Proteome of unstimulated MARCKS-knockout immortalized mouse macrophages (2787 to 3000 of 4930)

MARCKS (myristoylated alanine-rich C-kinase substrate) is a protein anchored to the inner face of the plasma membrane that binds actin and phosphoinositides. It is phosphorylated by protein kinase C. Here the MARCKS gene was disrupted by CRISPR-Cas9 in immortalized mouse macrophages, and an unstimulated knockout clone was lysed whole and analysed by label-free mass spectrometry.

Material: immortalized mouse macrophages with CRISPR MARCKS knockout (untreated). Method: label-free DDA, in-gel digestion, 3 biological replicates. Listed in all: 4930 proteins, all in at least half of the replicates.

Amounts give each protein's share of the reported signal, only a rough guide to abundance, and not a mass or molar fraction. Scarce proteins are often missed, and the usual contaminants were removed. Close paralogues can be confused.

2787. Gpx1: 22 ppm
2788. Bud23: 22 ppm
2789. Peds1: 22 ppm
2790. Mtrr: 22 ppm
2791. Dnajc10: 22 ppm
2792. Mfsd10: 22 ppm
2793. Numb: 22 ppm
2794. Dhx29: 22 ppm
2795. Fes: 22 ppm
2796. Sms: 22 ppm
2797. Ndufb3: 22 ppm
2798. Dhrs3: 22 ppm
2799. Adam17: 22 ppm
2800. Rbm42: 22 ppm
2801. Pwp2: 22 ppm
2802. Ankrd46: 22 ppm
2803. Mrps2: 22 ppm
2804. Ethe1: 22 ppm
2805. Tmem126b: 22 ppm
2806. Pus3: 22 ppm
2807. Gosr2: 22 ppm
2808. Syngr1: 22 ppm
2809. Polr2c: 22 ppm
2810. Col6a1: 22 ppm
2811. Strn4: 22 ppm
2812. Ufm1: 22 ppm
2813. Ube2j1: 22 ppm
2814. Ccnh: 22 ppm
2815. Fam136a: 22 ppm
2816. Fau: 22 ppm
2817. Vars2: 22 ppm
2818. Baz1a: 22 ppm
2819. Slc30a7: 22 ppm
2820. Ago2: 22 ppm
2821. Papss1: 22 ppm
2822. Man1b1: 22 ppm
2823. Cdc16: 22 ppm
2824. Dhps: 22 ppm
2825. Mrpl3: 22 ppm
2826. Drap1: 22 ppm
2827. Tarbp2: 22 ppm
2828. Specc1: 22 ppm
2829. Gfer: 21 ppm
2830. Dpf2: 21 ppm
2831. Acot8: 21 ppm
2832. Ndufb8: 21 ppm
2833. Babam2: 21 ppm
2834. Golga3: 21 ppm
2835. Tubgcp3: 21 ppm
2836. Exoc1: 21 ppm
2837. Nosip: 21 ppm
2838. Mtch1: 21 ppm
2839. Dmxl2: 21 ppm
2840. Ubr5: 21 ppm
2841. Camk1d: 21 ppm
2842. Smpdl3a: 21 ppm
2843. Nfam1: 21 ppm
2844. Fiz1: 21 ppm
2845. Rwdd1: 21 ppm
2846. Brcc3: 21 ppm
2847. Mettl6: 21 ppm
2848. Hsd17b8: 21 ppm
2849. Cc2d1b: 21 ppm
2850. Setd6: 21 ppm
2851. Pnpo: 21 ppm
2852. Zeb2: 21 ppm
2853. Mtco1: 21 ppm
2854. Cers6: 21 ppm
2855. Acbd6: 21 ppm
2856. Il1a: 21 ppm
2857. Marcksl1: 21 ppm
2858. Fyttd1: 21 ppm
2859. Iah1: 21 ppm
2860. Pla2g15: 21 ppm
2861. Wdr33: 21 ppm
2862. Fto: 21 ppm
2863. Cbr4: 21 ppm
2864. Lipe: 21 ppm
2865. Parn: 21 ppm
2866. Ints1: 21 ppm
2867. Tfdp1: 21 ppm
2868. Mrpl11: 20 ppm
2869. Cgas: 20 ppm
2870. Mrpl44: 20 ppm
2871. Pik3cg: 20 ppm
2872. Ccdc134: 20 ppm
2873. Ugdh: 20 ppm
2874. Tnfaip2: 20 ppm
2875. Retsat: 20 ppm
2876. Rab4b: 20 ppm
2877. Ccz1: 20 ppm
2878. Fli1: 20 ppm
2879. Ormdl1: 20 ppm
2880. Rps6ka5: 20 ppm
2881. Card9: 20 ppm
2882. Etv6: 20 ppm
2883. Smap1: 20 ppm
2884. Tmed5: 20 ppm
2885. Mrps16: 20 ppm
2886. Uqcc2: 20 ppm
2887. Setd7: 20 ppm
2888. Trim27: 20 ppm
2889. Degs1: 20 ppm
2890. Creld2: 20 ppm
2891. Pelo: 20 ppm
2892. Ppp1r8: 20 ppm
2893. Acox1: 20 ppm
2894. Rsl24d1: 20 ppm
2895. Anapc2: 20 ppm
2896. Sh3kbp1: 20 ppm
2897. Lactb: 20 ppm
2898. Rcn2: 20 ppm
2899. Tab1: 20 ppm
2900. Arhgap15: 20 ppm
2901. Strn: 20 ppm
2902. Themis2: 20 ppm
2903. Pold3: 20 ppm
2904. Thoc3: 20 ppm
2905. Rala: 20 ppm
2906. Ppp4r2: 20 ppm
2907. Nemf: 20 ppm
2908. Tbc1d5: 20 ppm
2909. Tmem11: 20 ppm
2910. Pml: 20 ppm
2911. Pmvk: 20 ppm
2912. Ythdc1: 19 ppm
2913. Clybl: 19 ppm
2914. Sptlc1: 19 ppm
2915. Pcyox1: 19 ppm
2916. P2rx7: 19 ppm
2917. Rab27a: 19 ppm
2918. Lpcat1: 19 ppm
2919. Eml2: 19 ppm
2920. Taf5l: 19 ppm
2921. Pstpip1: 19 ppm
2922. Stxbp1: 19 ppm
2923. Mrps15: 19 ppm
2924. Ubash3b: 19 ppm
2925. Dsp: 19 ppm
2926. Spats2: 19 ppm
2927. Mapre2: 19 ppm
2928. Ppil4: 19 ppm
2929. Xxylt1: 19 ppm
2930. Poglut1: 19 ppm
2931. Cryzl1: 19 ppm
2932. Mpdu1: 19 ppm
2933. Npc1: 19 ppm
2934. Atad1: 19 ppm
2935. C1qa: 19 ppm
2936. Senp3: 19 ppm
2937. Gsk3a: 19 ppm
2938. Stambpl1: 19 ppm
2939. Msra: 19 ppm
2940. Rela: 19 ppm
2941. Wls: 19 ppm
2942. Cbx1: 19 ppm
2943. Isoc2a: 19 ppm
2944. Grn: 19 ppm
2945. Parvg: 19 ppm
2946. Ube4b: 19 ppm
2947. Cebpb: 18 ppm
2948. Nol8: 18 ppm
2949. Anapc7: 18 ppm
2950. Fhl3: 18 ppm
2951. Tfe3: 18 ppm
2952. Spi1: 18 ppm
2953. Abt1: 18 ppm
2954. Atp5if1: 18 ppm
2955. Dph5: 18 ppm
2956. Tgfbi: 18 ppm
2957. Tap2: 18 ppm
2958. Paxbp1: 18 ppm
2959. Mrps10: 18 ppm
2960. Serhl: 18 ppm
2961. Golga2: 18 ppm
2962. Trmt1: 18 ppm
2963. Zc3h14: 18 ppm
2964. Nelfcd: 18 ppm
2965. Pola2: 18 ppm
2966. Cuedc2: 18 ppm
2967. Fam210a: 18 ppm
2968. Tmem205: 18 ppm
2969. Stard5: 18 ppm
2970. Htt: 18 ppm
2971. Atg4b: 18 ppm
2972. Cdk6: 18 ppm
2973. Unc119: 18 ppm
2974. Gpkow: 18 ppm
2975. Cdc27: 18 ppm
2976. Ap1g2: 18 ppm
2977. Gtf3c4: 18 ppm
2978. Ly9: 18 ppm
2979. Comtd1: 18 ppm
2980. Nagpa: 18 ppm
2981. Mad1l1: 18 ppm
2982. Mix23: 18 ppm
2983. Ifi35: 18 ppm
2984. Ctsh: 18 ppm
2985. Ttc1: 18 ppm
2986. Chchd6: 18 ppm
2987. Dennd4c: 18 ppm
2988. Naa30: 18 ppm
2989. Haus5: 18 ppm
2990. Zfpl1: 18 ppm
2991. Ikbke: 18 ppm
2992. Cep170: 17 ppm
2993. Ints4: 17 ppm
2994. Bicd2: 17 ppm
2995. Nlrp3: 17 ppm
2996. Cog1: 17 ppm
2997. Slc29a1: 17 ppm
2998. Lilrb4a: 17 ppm
2999. Emilin2: 17 ppm
3000. Sepsecs: 17 ppm